Title: Large ribosomal subunit protein uL29A (RPL35A), Saccharomyces cerevisiae

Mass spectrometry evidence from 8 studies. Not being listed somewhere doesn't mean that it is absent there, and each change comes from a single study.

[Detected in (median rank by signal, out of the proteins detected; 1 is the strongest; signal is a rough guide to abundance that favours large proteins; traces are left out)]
yeast bread (Triticum aestivum with Saccharomyces cerevisiae) — no. 420 of 1400 (1 study)

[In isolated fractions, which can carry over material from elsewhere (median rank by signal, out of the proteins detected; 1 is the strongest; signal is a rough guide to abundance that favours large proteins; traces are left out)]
cultured cells, crude membranes — no. 52 of 3500 (1 study)
cultured cells, chromatin — no. 170 of 4000 (1 study)
cultured cells, carbonate-washed membranes — no. 150 of 2900 (1 study)
cultured cells, mitochondria — no. 470 of 3500 (2 studies, 190 to 760)

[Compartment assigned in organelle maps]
ribosome — yeast cells

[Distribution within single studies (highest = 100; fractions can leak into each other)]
fractions of cultured cells: crude membranes 100, carbonate-washed membranes 58, whole 43, ER membranes, Rtn1 immunoisolation 30

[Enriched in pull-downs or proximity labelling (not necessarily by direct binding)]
Prp43-TAP pull-down vs untagged control pull-down [TAP pull-downs from Saccharomyces cerevisiae BY4741 cells grown in YPD]: 9.9x (n=4)

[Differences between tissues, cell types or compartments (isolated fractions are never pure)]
Elo3-isolated ER membranes vs whole cell lysate [Saccharomyces cerevisiae cells expressing Elo3 bait grown in SCD complete medium]: 11x lower (n=3)
Rtn1-isolated ER membranes vs whole cell lysate [Saccharomyces cerevisiae cells expressing Rtn1 bait grown in SCD complete medium]: 10x lower (n=3)